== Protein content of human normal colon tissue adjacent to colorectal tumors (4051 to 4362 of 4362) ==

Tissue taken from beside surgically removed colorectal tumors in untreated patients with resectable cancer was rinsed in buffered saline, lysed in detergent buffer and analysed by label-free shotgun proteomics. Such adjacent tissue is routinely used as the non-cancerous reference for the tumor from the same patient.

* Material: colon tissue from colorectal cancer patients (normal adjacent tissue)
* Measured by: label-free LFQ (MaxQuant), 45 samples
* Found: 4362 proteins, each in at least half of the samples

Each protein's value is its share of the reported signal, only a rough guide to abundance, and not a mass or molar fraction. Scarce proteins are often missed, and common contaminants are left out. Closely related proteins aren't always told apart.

NUDT12 (NAD-capped RNA hydrolase NUDT12) [Q9BQG2]: 15 ppm; CDK6 (Cyclin-dependent kinase 6) [Q00534]: 15 ppm; SGCE (Epsilon-sarcoglycan) [O43556]: 15 ppm; ENOSF1 (Mitochondrial enolase superfamily member 1) [Q7L5Y1]: 15 ppm; MFN1 (Mitofusin-1) [Q8IWA4]: 15 ppm; CCDC90B (Coiled-coil domain-containing protein 90B, mitochondrial) [Q9GZT6]: 15 ppm; GPAT3 (Glycerol-3-phosphate acyltransferase 3) [Q53EU6]: 15 ppm; AKAP13 (A-kinase anchor protein 13) [Q12802]: 15 ppm; DCLK1 (Serine/threonine-protein kinase DCLK1) [O15075]: 15 ppm; MBD2 (Methyl-CpG-binding domain protein 2) [Q9UBB5]: 15 ppm; AGO3 (Protein argonaute-3) [Q9H9G7]: 15 ppm; CCZ1/CCZ1B (Vacuolar fusion protein CCZ1 homolog) [P86791]: 15 ppm; AMDHD2 (N-acetylglucosamine-6-phosphate deacetylase) [Q9Y303]: 15 ppm; RRM1 (Ribonucleoside-diphosphate reductase large subunit) [P23921]: 15 ppm; PARP14 (Protein mono-ADP-ribosyltransferase PARP14) [Q460N5]: 15 ppm; CBL (E3 ubiquitin-protein ligase CBL) [P22681]: 15 ppm; SMAD4 (Mothers against decapentaplegic homolog 4) [Q13485]: 15 ppm; SLC17A5 (Sialin) [Q9NRA2]: 15 ppm; CAPN7 (Calpain-7) [Q9Y6W3]: 15 ppm; TPD52L1 (Tumor protein D53) [Q16890]: 15 ppm.
TRIM22 (E3 ubiquitin-protein ligase TRIM22) [Q8IYM9]: 15 ppm; DNAJB4 (DnaJ homolog subfamily B member 4) [Q9UDY4]: 15 ppm; CLIC6 (Chloride intracellular channel protein 6) [Q96NY7]: 15 ppm; ABCB10 (ATP-binding cassette sub-family B member 10, mitochondrial) [Q9NRK6]: 14 ppm; BLOC1S2 (Biogenesis of lysosome-related organelles complex 1 subunit 2) [Q6QNY1]: 14 ppm; XIAP (E3 ubiquitin-protein ligase XIAP) [P98170]: 14 ppm; SNAP29 (Synaptosomal-associated protein 29) [O95721]: 14 ppm; CPB1 (Carboxypeptidase B) [P15086]: 14 ppm; VMP1 (Vacuole membrane protein 1) [Q96GC9]: 14 ppm; PEX14 (Peroxisomal membrane protein PEX14) [O75381]: 14 ppm; SHFL (Shiftless antiviral inhibitor of ribosomal frameshifting protein) [Q9NUL5]: 14 ppm; TOMM34 (Mitochondrial import receptor subunit TOM34) [Q15785]: 14 ppm; VPS39 (Vam6/Vps39-like protein) [Q96JC1]: 14 ppm; UBE2L6 (Ubiquitin/ISG15-conjugating enzyme E2 L6) [O14933]: 14 ppm; CDC73 (Parafibromin) [Q6P1J9]: 14 ppm; ADAP1 (Arf-GAP with dual PH domain-containing protein 1) [O75689]: 14 ppm; MTMR1 (Phosphatidylinositol-3-phosphate phosphatase MTMR1) [Q13613]: 14 ppm; TAB1 (TGF-beta-activated kinase 1 and MAP3K7-binding protein 1) [Q15750]: 14 ppm; RRM2 (Ribonucleoside-diphosphate reductase subunit M2) [P31350]: 14 ppm; KCNAB2 (Voltage-gated potassium channel subunit beta-2) [Q13303]: 14 ppm.
WBP11 (WW domain-binding protein 11) [Q9Y2W2]: 14 ppm; PTPRCAP (Protein tyrosine phosphatase receptor type C-associated protein) [Q14761]: 14 ppm; ARHGEF12 (Rho guanine nucleotide exchange factor 12) [Q9NZN5]: 14 ppm; TRADD (Tumor necrosis factor receptor type 1-associated DEATH domain protein) [Q15628]: 14 ppm; POLDIP3 (Polymerase delta-interacting protein 3) [Q9BY77]: 14 ppm; APOBEC3C (DNA dC->dU-editing enzyme APOBEC-3C) [Q9NRW3]: 14 ppm; MSMO1 (Methylsterol monooxygenase 1) [Q15800]: 14 ppm; UBR1 (E3 ubiquitin-protein ligase UBR1) [Q8IWV7]: 14 ppm; IMPDH1 (Inosine-5'-monophosphate dehydrogenase 1) [P20839]: 14 ppm; LGALS8 (Galectin-8) [O00214]: 14 ppm; ARL2 (ADP-ribosylation factor-like protein 2) [P36404]: 14 ppm; FAM118B (Protein FAM118B) [Q9BPY3]: 14 ppm; ARID1A (AT-rich interactive domain-containing protein 1A) [O14497]: 14 ppm; RBCK1 (RanBP-type and C3HC4-type zinc finger-containing protein 1) [Q9BYM8]: 14 ppm; ITPRID2 (Protein ITPRID2) [P28290]: 14 ppm; XPO4 (Exportin-4) [Q9C0E2]: 14 ppm; GDPGP1 (GDP-D-glucose phosphorylase 1) [Q6ZNW5]: 14 ppm; STRIP1 (Striatin-interacting protein 1) [Q5VSL9]: 14 ppm; UAP1L1 (UDP-N-acetylhexosamine pyrophosphorylase-like protein 1) [Q3KQV9]: 14 ppm; DIP2B (Disco-interacting protein 2 homolog B) [Q9P265]: 14 ppm.
NUP188 (Nucleoporin NUP188) [Q5SRE5]: 14 ppm; WDR55 (WD repeat-containing protein 55) [Q9H6Y2]: 14 ppm; NUDT15 (Nucleotide triphosphate diphosphatase NUDT15) [Q9NV35]: 13 ppm; SFXN4 (Sideroflexin-4) [Q6P4A7]: 13 ppm; RPAP3 (RNA polymerase II-associated protein 3) [Q9H6T3]: 13 ppm; CIAO2B (Cytosolic iron-sulfur assembly component 2B) [Q9Y3D0]: 13 ppm; UBR5 (E3 ubiquitin-protein ligase UBR5) [O95071]: 13 ppm; SIRT3 (NAD-dependent protein deacetylase sirtuin-3, mitochondrial) [Q9NTG7]: 13 ppm; ASCC2 (Activating signal cointegrator 1 complex subunit 2) [Q9H1I8]: 13 ppm; WDR33 (pre-mRNA 3' end processing protein WDR33) [Q9C0J8]: 13 ppm; DHX32 (Putative pre-mRNA-splicing factor ATP-dependent RNA helicase DHX32) [Q7L7V1]: 13 ppm; HMG20A (High mobility group protein 20A) [Q9NP66]: 13 ppm; DCTD (Deoxycytidylate deaminase) [P32321]: 13 ppm; DNAJB12 (DnaJ homolog subfamily B member 12) [Q9NXW2]: 13 ppm; STEAP4 (Metalloreductase STEAP4) [Q687X5]: 13 ppm; PLEKHA7 (Pleckstrin homology domain-containing family A member 7) [Q6IQ23]: 13 ppm; FIBP (Acidic fibroblast growth factor intracellular-binding protein) [O43427]: 13 ppm; CNOT11 (CCR4-NOT transcription complex subunit 11) [Q9UKZ1]: 13 ppm; HSPA4L (Heat shock 70 kDa protein 4L) [O95757]: 13 ppm; SCRN3 (Secernin-3) [Q0VDG4]: 13 ppm.
RARS2 (Probable arginine--tRNA ligase, mitochondrial) [Q5T160]: 13 ppm; RPRD2 (Regulation of nuclear pre-mRNA domain-containing protein 2) [Q5VT52]: 13 ppm; TMPPE (Transmembrane protein with metallophosphoesterase domain) [Q6ZT21]: 13 ppm; TMEM87B (Transmembrane protein 87B) [Q96K49]: 13 ppm; FAM83E (Protein FAM83E) [Q2M2I3]: 13 ppm; PXMP2 (Peroxisomal membrane protein 2) [Q9NR77]: 13 ppm; NBEAL2 (Neurobeachin-like protein 2) [Q6ZNJ1]: 13 ppm; DDB2 (DNA damage-binding protein 2) [Q92466]: 13 ppm; PRUNE1 (Exopolyphosphatase PRUNE1) [Q86TP1]: 13 ppm; AHCTF1 (Protein ELYS) [Q8WYP5]: 13 ppm; PTPRE (Receptor-type tyrosine-protein phosphatase epsilon) [P23469]: 13 ppm; NCALD (Neurocalcin-delta) [P61601]: 13 ppm; PPIL4 (Peptidyl-prolyl cis-trans isomerase-like 4) [Q8WUA2]: 13 ppm; ST7 (Suppressor of tumorigenicity 7 protein) [Q9NRC1]: 13 ppm; BLOC1S4 (Biogenesis of lysosome-related organelles complex 1 subunit 4) [Q9NUP1]: 13 ppm; CSNK1G3/CSNK1G2 (Casein kinase I isoform gamma-3) [Q9Y6M4]: 13 ppm; ICMT (Protein-S-isoprenylcysteine O-methyltransferase) [O60725]: 13 ppm; PPP3CB (Serine/threonine-protein phosphatase 2B catalytic subunit beta isoform) [P16298]: 13 ppm; GGPS1 (Geranylgeranyl pyrophosphate synthase) [O95749]: 13 ppm; EMC10 (ER membrane protein complex subunit 10) [Q5UCC4]: 13 ppm.
ANKHD1 (Ankyrin repeat and KH domain-containing protein 1) [Q8IWZ3]: 13 ppm; SCFD2 (Sec1 family domain-containing protein 2) [Q8WU76]: 13 ppm; COMMD1 (COMM domain-containing protein 1) [Q8N668]: 12 ppm; HRAS (GTPase HRas) [P01112]: 12 ppm; MCMBP (Mini-chromosome maintenance complex-binding protein) [Q9BTE3]: 12 ppm; ALG8 (Dolichyl pyrophosphate Glc1Man9GlcNAc2 alpha-1,3-glucosyltransferase) [Q9BVK2]: 12 ppm; RFC3 (Replication factor C subunit 3) [P40938]: 12 ppm; BEST4 (Bestrophin-4) [Q8NFU0]: 12 ppm; HOOK3 (Protein Hook homolog 3) [Q86VS8]: 12 ppm; TXNIP (Thioredoxin-interacting protein) [Q9H3M7]: 12 ppm; NIP7 (60S ribosome subunit biogenesis protein NIP7 homolog) [Q9Y221]: 12 ppm; NOL6 (Nucleolar protein 6) [Q9H6R4]: 12 ppm; HEATR3 (HEAT repeat-containing protein 3) [Q7Z4Q2]: 12 ppm; CDK9 (Cyclin-dependent kinase 9) [P50750]: 12 ppm; DPF2 (Zinc finger protein ubi-d4) [Q92785]: 12 ppm; STX6 (Syntaxin-6) [O43752]: 12 ppm; PLXDC2 (Plexin domain-containing protein 2) [Q6UX71]: 12 ppm; CARD19 (Caspase recruitment domain-containing protein 19) [Q96LW7]: 12 ppm; SPAG1 (Sperm-associated antigen 1) [Q07617]: 12 ppm; CPN2 (Carboxypeptidase N subunit 2) [P22792]: 12 ppm.
CHKB (Choline/ethanolamine kinase) [Q9Y259]: 12 ppm; PLEKHA5 (Pleckstrin homology domain-containing family A member 5) [Q9HAU0]: 12 ppm; RRP9 (U3 small nucleolar RNA-interacting protein 2) [O43818]: 12 ppm; SNX17 (Sorting nexin-17) [Q15036]: 12 ppm; PUM3 (Pumilio homolog 3) [Q15397]: 12 ppm; RNF170 (E3 ubiquitin-protein ligase RNF170) [Q96K19]: 12 ppm; ITGAM (Integrin alpha-M) [P11215]: 12 ppm; ADO (2-aminoethanethiol dioxygenase) [Q96SZ5]: 12 ppm; SDF2 (Stromal cell-derived factor 2) [Q99470]: 12 ppm; ADH6 (Alcohol dehydrogenase 6) [P28332]: 12 ppm; NBEAL1 (Neurobeachin-like protein 1) [Q6ZS30]: 12 ppm; POGZ (Pogo transposable element with ZNF domain) [Q7Z3K3]: 12 ppm; QSOX2 (Sulfhydryl oxidase 2) [Q6ZRP7]: 12 ppm; MRPL51 (Large ribosomal subunit protein mL51) [Q4U2R6]: 12 ppm; ABO (Histo-blood group ABO system transferase) [P16442]: 12 ppm; HYPK (Huntingtin-interacting protein K) [Q9NX55]: 12 ppm; ENG (Endoglin) [P17813]: 12 ppm; IGHD (Immunoglobulin delta heavy chain) [P0DOX3]: 11 ppm; PPP1R10 (Serine/threonine-protein phosphatase 1 regulatory subunit 10) [Q96QC0]: 11 ppm; MED23 (Mediator of RNA polymerase II transcription subunit 23) [Q9ULK4]: 11 ppm.
FMR1 (Fragile X messenger ribonucleoprotein 1) [Q06787]: 11 ppm; GIMAP7 (GTPase IMAP family member 7) [Q8NHV1]: 11 ppm; FAM210A (Protein FAM210A) [Q96ND0]: 11 ppm; ENGASE (Cytosolic endo-beta-N-acetylglucosaminidase) [Q8NFI3]: 11 ppm; TRAPPC5 (Trafficking protein particle complex subunit 5) [Q8IUR0]: 11 ppm; ABI3 (ABI gene family member 3) [Q9P2A4]: 11 ppm; SIRT2 (NAD-dependent protein deacetylase sirtuin-2) [Q8IXJ6]: 11 ppm; PDK2 ([Pyruvate dehydrogenase (acetyl-transferring)] kinase isozyme 2, mitochondrial) [Q15119]: 11 ppm; SLC4A7 (Sodium bicarbonate cotransporter 3) [Q9Y6M7]: 11 ppm; PTDSS1 (Phosphatidylserine synthase 1) [P48651]: 11 ppm; MAGED2 (Melanoma-associated antigen D2) [Q9UNF1]: 11 ppm; RAP1GAP2 (Rap1 GTPase-activating protein 2) [Q684P5]: 11 ppm; LIMK2 (LIM domain kinase 2) [P53671]: 11 ppm; EDC3 (Enhancer of mRNA-decapping protein 3) [Q96F86]: 11 ppm; NOL9 (Polynucleotide 5'-hydroxyl-kinase NOL9) [Q5SY16]: 11 ppm; POLD2 (DNA polymerase delta subunit 2) [P49005]: 11 ppm; TRAPPC1 (Trafficking protein particle complex subunit 1) [Q9Y5R8]: 11 ppm; MINPP1 (Multiple inositol polyphosphate phosphatase 1) [Q9UNW1]: 11 ppm; GCNT3 (Beta-1,3-galactosyl-O-glycosyl-glycoprotein beta-1,6-N-acetylglucosaminyltransferase 3) [O95395]: 11 ppm; TBL3 (Transducin beta-like protein 3) [Q12788]: 11 ppm.
MTHFD2 (Bifunctional methylenetetrahydrofolate dehydrogenase/cyclohydrolase, mitochondrial) [P13995]: 11 ppm; ASRGL1 (Isoaspartyl peptidase/L-asparaginase) [Q7L266]: 11 ppm; IGF2BP3 (Insulin-like growth factor 2 mRNA-binding protein 3) [O00425]: 11 ppm; CYTH1 (Cytohesin-1) [Q15438]: 11 ppm; AKTIP (AKT-interacting protein) [Q9H8T0]: 11 ppm; BTN3A3 (Butyrophilin subfamily 3 member A3) [O00478]: 11 ppm; EDEM3 (ER degradation-enhancing alpha-mannosidase-like protein 3) [Q9BZQ6]: 10 ppm; IKBKG (NF-kappa-B essential modulator) [Q9Y6K9]: 10 ppm; EXOC6 (Exocyst complex component 6) [Q8TAG9]: 10 ppm; ANKRD22 (Ankyrin repeat domain-containing protein 22) [Q5VYY1]: 10 ppm; TRAM2 (Translocating chain-associated membrane protein 2) [Q15035]: 10 ppm; LGALS9C/LGALS9B (Galectin-9C) [Q6DKI2]: 10 ppm; MSRB3 (Methionine-R-sulfoxide reductase B3) [Q8IXL7]: 10 ppm; HK3 (Hexokinase-3) [P52790]: 10 ppm; CDS1 (Phosphatidate cytidylyltransferase 1) [Q92903]: 10 ppm; RIPK3 (Receptor-interacting serine/threonine-protein kinase 3) [Q9Y572]: 10 ppm; LYAR (Cell growth-regulating nucleolar protein) [Q9NX58]: 10 ppm; HSPA12B (Heat shock 70 kDa protein 12B) [Q96MM6]: 10 ppm; CNOT10 (CCR4-NOT transcription complex subunit 10) [Q9H9A5]: 10 ppm; MTHFD1L (Monofunctional C1-tetrahydrofolate synthase, mitochondrial) [Q6UB35]: 10 ppm.
EPM2AIP1 (EPM2A-interacting protein 1) [Q7L775]: 9.9 ppm; GDE1 (Glycerophosphodiester phosphodiesterase 1) [Q9NZC3]: 9.9 ppm; POLR2G (DNA-directed RNA polymerase II subunit RPB7) [P62487]: 9.9 ppm; ITGA9 (Integrin alpha-9) [Q13797]: 9.9 ppm; COMMD5 (COMM domain-containing protein 5) [Q9GZQ3]: 9.9 ppm; TRMT61A (tRNA (adenine(58)-N(1))-methyltransferase catalytic subunit TRMT61A) [Q96FX7]: 9.9 ppm; TFB1M (Dimethyladenosine transferase 1, mitochondrial) [Q8WVM0]: 9.9 ppm; CC2D1B (Coiled-coil and C2 domain-containing protein 1B) [Q5T0F9]: 9.8 ppm; RNASEH2B (Ribonuclease H2 subunit B) [Q5TBB1]: 9.8 ppm; CYP4F11 (Cytochrome P450 4F11) [Q9HBI6]: 9.8 ppm; OTULIN (Ubiquitin thioesterase otulin) [Q96BN8]: 9.8 ppm; SCYL3 (Protein-associating with the carboxyl-terminal domain of ezrin) [Q8IZE3]: 9.8 ppm; ARHGAP35 (Rho GTPase-activating protein 35) [Q9NRY4]: 9.7 ppm; PRKAB2 (5'-AMP-activated protein kinase subunit beta-2) [O43741]: 9.7 ppm; DMBT1 (Scavenger receptor cysteine-rich domain-containing protein DMBT1) [Q9UGM3]: 9.7 ppm; FADD (FAS-associated death domain protein) [Q13158]: 9.6 ppm; TTC39B (Tetratricopeptide repeat protein 39B) [Q5VTQ0]: 9.6 ppm; UQCC1 (Ubiquinol-cytochrome c reductase complex assembly factor 1) [Q9NVA1]: 9.6 ppm; ZNF622 (Cytoplasmic 60S subunit biogenesis factor ZNF622) [Q969S3]: 9.6 ppm; MRPL55 (Large ribosomal subunit protein mL55) [Q7Z7F7]: 9.5 ppm.
NOL11 (Nucleolar protein 11) [Q9H8H0]: 9.5 ppm; OTC (Ornithine transcarbamylase, mitochondrial) [P00480]: 9.5 ppm; AFG2A (ATPase family gene 2 protein homolog A) [Q8NB90]: 9.4 ppm; PLD1 (Phospholipase D1) [Q13393]: 9.4 ppm; EPHB3 (Ephrin type-B receptor 3) [P54753]: 9.4 ppm; TRIM16 (Tripartite motif-containing protein 16) [O95361]: 9.3 ppm; RNF31 (E3 ubiquitin-protein ligase RNF31) [Q96EP0]: 9.3 ppm; YTHDC2 (3'-5' RNA helicase YTHDC2) [Q9H6S0]: 9.3 ppm; PTK6 (Protein-tyrosine kinase 6) [Q13882]: 9.3 ppm; ZC3H14 (Zinc finger CCCH domain-containing protein 14) [Q6PJT7]: 9.3 ppm; SDHAF4 (Succinate dehydrogenase assembly factor 4, mitochondrial) [Q5VUM1]: 9.2 ppm; PRORP (Mitochondrial ribonuclease P catalytic subunit) [O15091]: 9.2 ppm; SLC30A5 (Proton-coupled zinc antiporter SLC30A5) [Q8TAD4]: 9.2 ppm; PDSS2 (All trans-polyprenyl-diphosphate synthase PDSS2) [Q86YH6]: 9.2 ppm; SMIM20 (Small integral membrane protein 20) [Q8N5G0]: 9.2 ppm; RRP1 (Ribosomal RNA processing protein 1 homolog A) [P56182]: 9.1 ppm; XPO5 (Exportin-5) [Q9HAV4]: 9.1 ppm; SLC35B3 (Adenosine 3'-phospho 5'-phosphosulfate transporter 2) [Q9H1N7]: 9 ppm; TRIM26 (Tripartite motif-containing protein 26) [Q12899]: 9 ppm; CYP2J2 (Cytochrome P450 2J2) [P51589]: 9 ppm.
SIRT6 (NAD-dependent protein deacylase sirtuin-6) [Q8N6T7]: 9 ppm; PI4K2A (Phosphatidylinositol 4-kinase type 2-alpha) [Q9BTU6]: 8.9 ppm; INTS3 (Integrator complex subunit 3) [Q68E01]: 8.9 ppm; GGT6 (Glutathione hydrolase 6) [Q6P531]: 8.9 ppm; PNO1 (RNA-binding protein PNO1) [Q9NRX1]: 8.8 ppm; ECM1 (Extracellular matrix protein 1) [Q16610]: 8.7 ppm; ARMC8 (Armadillo repeat-containing protein 8) [Q8IUR7]: 8.7 ppm; FIP1L1 (Pre-mRNA 3'-end-processing factor FIP1) [Q6UN15]: 8.7 ppm; AFTPH (Aftiphilin) [Q6ULP2]: 8.7 ppm; CNOT7 (CCR4-NOT transcription complex subunit 7) [Q9UIV1]: 8.7 ppm; NDUFAF1 (Complex I intermediate-associated protein 30, mitochondrial) [Q9Y375]: 8.7 ppm; ANKS4B (Ankyrin repeat and SAM domain-containing protein 4B) [Q8N8V4]: 8.7 ppm; NOL3 (Nucleolar protein 3) [O60936]: 8.6 ppm; ZC3H4 (Zinc finger CCCH domain-containing protein 4) [Q9UPT8]: 8.6 ppm; NPL (N-acetylneuraminate lyase) [Q9BXD5]: 8.6 ppm; KPNA2 (Importin subunit alpha-1) [P52292]: 8.6 ppm; PWP1 (Periodic tryptophan protein 1 homolog) [Q13610]: 8.5 ppm; RBFOX2/RBFOX1 (RNA binding protein fox-1 homolog 2) [O43251]: 8.5 ppm; HECTD1 (E3 ubiquitin-protein ligase HECTD1) [Q9ULT8]: 8.5 ppm; VPS37A (Vacuolar protein sorting-associated protein 37A) [Q8NEZ2]: 8.5 ppm.
MTA1 (Metastasis-associated protein MTA1) [Q13330]: 8.4 ppm; ATXN3 (Ataxin-3) [P54252]: 8.4 ppm; ARRB2 (Beta-arrestin-2) [P32121]: 8.3 ppm; PLOD2 (Procollagen-lysine,2-oxoglutarate 5-dioxygenase 2) [O00469]: 8.2 ppm; MED4 (Mediator of RNA polymerase II transcription subunit 4) [Q9NPJ6]: 8.2 ppm; PAK4 (Serine/threonine-protein kinase PAK 4) [O96013]: 8.2 ppm; PPP2R5C (Serine/threonine-protein phosphatase 2A 56 kDa regulatory subunit gamma isoform) [Q13362]: 8.1 ppm; EPS8L1 (Epidermal growth factor receptor kinase substrate 8-like protein 1) [Q8TE68]: 8.1 ppm; P4HA2 (Prolyl 4-hydroxylase subunit alpha-2) [O15460]: 8 ppm; SPATA20 (Spermatogenesis-associated protein 20) [Q8TB22]: 8 ppm; LAMC2 (Laminin subunit gamma-2) [Q13753]: 7.9 ppm; TERF2 (Telomeric repeat-binding factor 2) [Q15554]: 7.9 ppm; CTDP1 (RNA polymerase II subunit A C-terminal domain phosphatase) [Q9Y5B0]: 7.9 ppm; DDX50 (ATP-dependent RNA helicase DDX50) [Q9BQ39]: 7.9 ppm; AKAP8L (A-kinase anchor protein 8-like) [Q9ULX6]: 7.8 ppm; XPNPEP3 (Xaa-Pro aminopeptidase 3) [Q9NQH7]: 7.8 ppm; ISLR (Immunoglobulin superfamily containing leucine-rich repeat protein) [O14498]: 7.7 ppm; PAAF1 (Proteasomal ATPase-associated factor 1) [Q9BRP4]: 7.7 ppm; NEO1 (Neogenin) [Q92859]: 7.7 ppm; SPNS1 (Protein spinster homolog 1) [Q9H2V7]: 7.6 ppm.
RALGAPA2 (Ral GTPase-activating protein subunit alpha-2) [Q2PPJ7]: 7.6 ppm; COL5A1 (Collagen alpha-1(V) chain) [P20908]: 7.6 ppm; DDX24 (ATP-dependent RNA helicase DDX24) [Q9GZR7]: 7.6 ppm; NOC4L (Nucleolar complex protein 4 homolog) [Q9BVI4]: 7.5 ppm; MYD88 (Myeloid differentiation primary response protein MyD88) [Q99836]: 7.5 ppm; OSBPL9 (Oxysterol-binding protein-related protein 9) [Q96SU4]: 7.4 ppm; MMP2 (72 kDa type IV collagenase) [P08253]: 7.4 ppm; MPHOSPH10 (U3 small nucleolar ribonucleoprotein protein MPP10) [O00566]: 7.4 ppm; SYTL4 (Synaptotagmin-like protein 4) [Q96C24]: 7.4 ppm; WDR91 (WD repeat-containing protein 91) [A4D1P6]: 7.4 ppm; WDR75 (WD repeat-containing protein 75) [Q8IWA0]: 7.4 ppm; SMC4 (Structural maintenance of chromosomes protein 4) [Q9NTJ3]: 7.3 ppm; TFIP11 (Tuftelin-interacting protein 11) [Q9UBB9]: 7.3 ppm; RILP (Rab-interacting lysosomal protein) [Q96NA2]: 7.2 ppm; COQ10B (Coenzyme Q-binding protein COQ10 homolog B, mitochondrial) [Q9H8M1]: 7.1 ppm; TOP2A (DNA topoisomerase 2-alpha) [P11388]: 7.1 ppm; DNAJC2 (DnaJ homolog subfamily C member 2) [Q99543]: 7.1 ppm; OSBPL10 (Oxysterol-binding protein-related protein 10) [Q9BXB5]: 6.9 ppm; NUP153 (Nuclear pore complex protein Nup153) [P49790]: 6.8 ppm; PLA2G4A (Cytosolic phospholipase A2) [P47712]: 6.8 ppm.
WRNIP1 (ATPase WRNIP1) [Q96S55]: 6.7 ppm; MKI67 (Proliferation marker protein Ki-67) [P46013]: 6.7 ppm; PRKCI (Protein kinase C iota type) [P41743]: 6.6 ppm; PIGO (GPI ethanolamine phosphate transferase 3, catalytic subunit) [Q8TEQ8]: 6.5 ppm; NT5DC3 (5'-nucleotidase domain-containing protein 3) [Q86UY8]: 6.5 ppm; PUM1 (Pumilio homolog 1) [Q14671]: 6.3 ppm; QRICH1 (Transcriptional regulator QRICH1) [Q2TAL8]: 6.3 ppm; GTPBP10 (GTP-binding protein 10) [A4D1E9]: 6.3 ppm; RBM27 (RNA-binding protein 27) [Q9P2N5]: 6.2 ppm; LYVE1 (Lymphatic vessel endothelial hyaluronic acid receptor 1) [Q9Y5Y7]: 6.2 ppm; SI (Sucrase-isomaltase, intestinal) [P14410]: 6.1 ppm; RPRD1A (Regulation of nuclear pre-mRNA domain-containing protein 1A) [Q96P16]: 6.1 ppm; UBE4B (Ubiquitin conjugation factor E4 B) [O95155]: 6 ppm; APLP2 (Amyloid beta precursor like protein 2) [Q06481]: 5.9 ppm; BYSL (Bystin) [Q13895]: 5.7 ppm; PTRH1 (Peptidyl-tRNA hydrolase) [Q86Y79]: 5.6 ppm; DDX47 (Probable ATP-dependent RNA helicase DDX47) [Q9H0S4]: 5.5 ppm; GUCY1B1 (Guanylate cyclase soluble subunit beta-1) [Q02153]: 5.5 ppm; GTF3C3 (General transcription factor 3C polypeptide 3) [Q9Y5Q9]: 5.3 ppm; TOR2A (Torsin-2A) [Q5JU69]: 4.8 ppm.
EMG1 (Ribosomal RNA small subunit methyltransferase NEP1) [Q92979]: 4.8 ppm; SMYD3 (Histone-lysine N-methyltransferase SMYD3) [Q9H7B4]: 4.6 ppm; HTRA1 (Serine protease HTRA1) [Q92743]: 4.5 ppm; DGKQ (Diacylglycerol kinase theta) [P52824]: 4.5 ppm; WDR3 (WD repeat-containing protein 3) [Q9UNX4]: 4.2 ppm; DPEP1 (Dipeptidase 1) [P16444]: 3.6 ppm; ALDOB (Fructose-bisphosphate aldolase B) [P05062]: 2.4 ppm; LDB3 (LIM domain-binding protein 3) [O75112]: 1.8 ppm; MUC5AC (Mucin-5AC) [P98088]: 1.5 ppm; HSPB7 (Heat shock protein beta-7) [Q9UBY9]: 1.4 ppm; CPS1 (Carbamoyl-phosphate synthase [ammonia], mitochondrial) [P31327]: 0.89 ppm; MGAM (Maltase-glucoamylase) [O43451]: 0.21 ppm.